Larp7, La-related protein 7, Mus musculus (entries 1 to 153 of 306)

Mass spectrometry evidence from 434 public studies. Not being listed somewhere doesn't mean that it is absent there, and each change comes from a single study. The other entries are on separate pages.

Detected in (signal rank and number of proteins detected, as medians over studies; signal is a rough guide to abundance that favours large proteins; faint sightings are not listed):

• round spermatids | no. 370 of 6100 (2 studies, 140 to 590)
• spermatocytes | no. 480 of 7000 (1 study)
• spermatogonia | no. 560 of 5900 (2 studies, 540 to 580)
• lymph node T cells | no. 620 of 7000 (1 study)
• cancer-associated fibroblasts | no. 600 of 5500 (1 study)
• NSC-34 cells | no. 690 of 6300 (1 study)
• mIMCD-3 cells | no. 680 of 5100 (2 studies, 530 to 840)
• KP-1 cells | no. 590 of 3600 (1 study)
• KPK cells | no. 660 of 3700 (1 study)
• spinal cord macrophages | no. 1000 of 8400 (1 study)
• B cells | no. 890 of 6000 (3 studies, 800 to 1400)
• MutuDC cells | no. 980 of 6400 (1 study)
• embryo head | no. 1100 of 7400 (1 study)
• Th2 cells | no. 1100 of 7200 (2 studies)
• Neuro-2a cells | no. 1100 of 6900 (3 studies, 1000 to 1900)
• bone marrow pro/pre-B cells | no. 880 of 4200 (1 study)
• T cells | no. 1100 of 6100 (3 studies, 810 to 1900)
• posterior presomitic mesoderm | no. 1200 of 7400 (1 study)
• anterior presomitic mesoderm | no. 1300 of 7500 (1 study)
• blood progenitor cells | no. 1300 of 8300 (1 study)
• naive CD8+ T cells | no. 1000 of 4700 (2 studies, 960 to 1100)
• fibroblasts | no. 1200 of 6400 (2 studies)
• bone marrow inflammatory monocytes | no. 1200 of 6700 (1 study)
• activated B cells | no. 1300 of 7800 (2 studies, 1300 to 1400)
• spinal cord neural stem cells | no. 1100 of 5400 (1 study)
• somites | no. 1300 of 7500 (1 study)
• spinal cord stem cell cultures | no. 1100 of 4900 (1 study)
• lung tumor | no. 1000 of 4400 (1 study)
• Th17 cells | no. 1100 of 4600 (2 studies, 830 to 1300)
• immortalized macrophages | no. 1100 of 4900 (1 study)
• IMG microglial cells | no. 1400 of 7700 (2 studies, 1300 to 1500)
• hepatoma cells | no. 1500 of 8600 (1 study)
• LLC cells | no. 1200 of 5500 (1 study)
• B16-F10 cells | no. 1400 of 7400 (1 study)
• CT26 cells | no. 750 of 2100 (1 study)
• testis | no. 1200 of 5200 (9 studies, middle half 800 to 1600)
• CGR8 cells | no. 1300 of 6000 (1 study)
• hematopoietic stem cells | no. 660 of 1500 (3 studies, 580 to 1300)
• retinal progenitor cells | no. 1200 of 4700 (1 study)
• ML-1 cells | no. 1400 of 7000 (1 study)
• BMA3.1A7 cells | no. 1300 of 5500 (1 study)
• CD4+ T cells | no. 1400 of 6600 (8 studies, middle half 1000 to 2000)
• CD8+ T cells | no. 1400 of 6600 (13 studies, middle half 1300 to 1500)
• neuroblastoma tumor | no. 1600 of 8200 (2 studies, 1500 to 1700)
• activated CD4+ T cells | no. 1200 of 4600 (2 studies, 1100 to 1300)
• spleen B cells | no. 1400 of 5900 (2 studies, 1200 to 1500)
• thymus | no. 1600 of 7800 (3 studies, 1100 to 1700)
• mammary tumor cells | no. 930 of 2700 (1 study)
• pluripotent stem cells | no. 1500 of 7000 (1 study)
• head | no. 1400 of 5800 (1 study)
• colon epithelium (Mus musculus with Citrobacter rodentium) | no. 1500 of 6300 (1 study)
• T-cell blasts | no. 1200 of 4100 (1 study)
• forebrain excitatory neurons | no. 1300 of 4700 (1 study)
• pre-B cells | no. 1100 of 3100 (1 study)
• embryonic stem cells | no. 1400 of 5000 (23 studies, middle half 1200 to 1900)
• NIH-3T3 cells | no. 1400 of 4900 (7 studies, 730 to 2000)
• LM3 cells | no. 1500 of 5800 (1 study)
• cytotoxic T cells | no. 1600 of 6600 (5 studies, 1500 to 1800)
• forebrain | no. 1700 of 7600 (1 study)
• lung adenocarcinoma cells | no. 1500 of 5500 (1 study)
• kidney medullary cells | no. 1300 of 4200 (1 study)
• neural retina | no. 1600 of 6200 (2 studies, 1600 to 1700)
• embryo | no. 1600 of 5700 (1 study)
• E0771 cells | no. 1600 of 6000 (1 study)
• Pfa1 cells | no. 1300 of 4100 (1 study)
• CLU177 cells | no. 1400 of 4100 (1 study)
• embryonic fibroblasts | no. 1700 of 6400 (20 studies, middle half 1300 to 2000)
• nucleus pulposus | no. 1400 of 4300 (1 study)
• glomeruli | no. 2100 of 9700 (1 study)
• bone marrow | no. 1900 of 7600 (2 studies, 1600 to 2200)
• AML cells | no. 1600 of 5600 (1 study)
• muscle stem cells | no. 1700 of 5900 (2 studies)
• cardiac outflow tract | no. 1800 of 6200 (1 study)
• natural killer cells | no. 1500 of 4600 (2 studies, 1400 to 1600)
• small cell lung cancer cells | no. 1700 of 5700 (1 study)
• lung tumor-derived cells | no. 960 of 1800 (1 study)
• J774A.1 cells | no. 1800 of 5900 (1 study)
• N9 microglia | no. 1800 of 6300 (1 study)
• immortalized bone marrow-derived macrophages | no. 1500 of 4400 (5 studies, 1200 to 1900)
• MEF cells | no. 1700 of 5100 (1 study)
• lineage-negative bone marrow cells | no. 1500 of 4000 (1 study)
• cortical neurons (Mus musculus with West Nile virus) | no. 1700 of 4800 (1 study)
• cortical neurons | no. 1800 of 5800 (6 studies, 1600 to 3800)
• microglia | no. 1900 of 6300 (7 studies, 480 to 5400)
• gastruloids | no. 1700 of 5000 (1 study)
• preMegE bone marrow progenitors | no. 1600 of 4200 (1 study)
• mast cells | no. 2000 of 6600 (1 study)
• pancreatic cancer organoids | no. 1800 of 5100 (1 study)
• preCFU-E bone marrow progenitors | no. 1700 of 4400 (1 study)
• MPC3 cells | no. 1200 of 2500 (1 study)
• γδT17 cells | no. 1900 of 6100 (1 study)
• Pfa1 embryonic fibroblasts | no. 1100 of 1900 (1 study)
• TtT/GF cells | no. 1100 of 2000 (1 study)
• iKras PDAC cells | no. 1800 of 5100 (1 study)
• spleen | no. 2100 of 7000 (10 studies, middle half 1600 to 2800)
• naive CD4+ T cells | no. 1600 of 3800 (3 studies, 1300 to 1800)
• leukemia stem cells | no. 2000 of 6100 (2 studies, 1700 to 2300)
• B16 cells | no. 1900 of 5600 (1 study)
• primary myoblasts | no. 1800 of 5000 (2 studies, 1500 to 2200)
• RAW264.7 cells | no. 1800 of 5100 (4 studies, 1400 to 2500)
• inhibitory forebrain neurons | no. 1600 of 3800 (1 study)
• liver sinusoidal endothelial cells | no. 2100 of 6500 (1 study)
• Y1 cells | no. 1600 of 3400 (1 study)
• hematopoietic progenitor cells | no. 2200 of 6600 (1 study)
• C2C12 myoblasts | no. 1100 of 1700 (1 study)
• glomerulus | no. 2100 of 6200 (4 studies, 1700 to 3000)
• C2C12 cells | no. 2100 of 6100 (2 studies)
• colon epithelial cells | no. 2100 of 5800 (4 studies, 1500 to 2600)
• Hoxb8 progenitor cells | no. 1900 of 4800 (1 study)
• induced regulatory T cells | no. 1700 of 3800 (1 study)
• tenocytes | no. 2200 of 6200 (1 study)
• muscle satellite cells | no. 1500 of 2700 (1 study)
• bone marrow-derived macrophages | no. 2200 of 6300 (6 studies, 1500 to 3600)
• Ba/F3 cells | no. 2000 of 4900 (3 studies, 1800 to 2000)
• blood basophils | no. 1700 of 3700 (1 study)
• peritoneal mast cells | no. 2000 of 4700 (1 study)
• neural stem cells | no. 1900 of 4000 (3 studies, 940 to 2100)
• large intestine | no. 2500 of 7300 (1 study)
• Paneth cells (Mus musculus with Salmonella enterica) | no. 2000 of 4600 (1 study)
• diaphragm | no. 2300 of 6100 (1 study)
• fetal liver HSPCs | no. 1800 of 3800 (1 study)
• splenic red pulp macrophages | no. 2400 of 6400 (1 study)
• bEnd.3 cells | no. 2200 of 5300 (2 studies, 2000 to 2400)
• embryonic cerebral cortex | no. 2400 of 6200 (2 studies, 2100 to 2700)
• AML12 cells | no. 2300 of 5800 (2 studies, 2200 to 2500)
• retina | no. 2200 of 5300 (8 studies, middle half 1700 to 2400)
• Paneth cells | no. 2100 of 4600 (1 study)
• mesangial cells | no. 1800 of 3500 (1 study)
• cortical astrocytes | no. 2500 of 6500 (1 study)
• Hepa 1-6 cells | no. 2500 of 6100 (2 studies, 2400 to 2600)
• blastocyst | no. 2100 of 4400 (3 studies, 1400 to 2800)
• podocytes | no. 2300 of 5500 (2 studies, 2000 to 2700)
• MH22a cells | no. 2500 of 6300 (1 study)
• mini-oocytes | no. 2500 of 6000 (1 study)
• kidney glomerulus | no. 3000 of 8800 (1 study)
• heart | no. 2400 of 5400 (6 studies, 1300 to 4300)
• glomerular endothelial cells | no. 2000 of 4000 (1 study)
• lung neutrophils | no. 2100 of 4200 (1 study)
• peritoneal exudate cells | no. 2300 of 4700 (1 study)
• skin fibroblasts | no. 2400 of 5400 (1 study)
• BV-2 cells | no. 2600 of 6200 (3 studies, 2400 to 3100)
• ovary | no. 2700 of 6900 (2 studies, 2400 to 3100)
• paw skin | no. 2700 of 6900 (2 studies, 2600 to 2900)
• marginal zone B cells | no. 2300 of 4900 (1 study)
• splenic marginal zone B cells | no. 2300 of 4900 (1 study)
• heart left ventricle | no. 2400 of 5000 (3 studies, 1900 to 3100)
• neocortex | no. 2400 of 5100 (1 study)
• pelvis | no. 2600 of 6100 (1 study)
• intestinal epithelial cells | no. 2900 of 7300 (1 study)
• NCU10K cells | no. 2000 of 3600 (1 study)
• cortical cultures (Mus musculus with Human alphaherpesvirus 1) | no. 2200 of 4100 (1 study)
• hepatocytes | no. 2500 of 5300 (4 studies, 1700 to 4000)
• jejunum | no. 2800 of 6700 (2 studies, 2500 to 3100)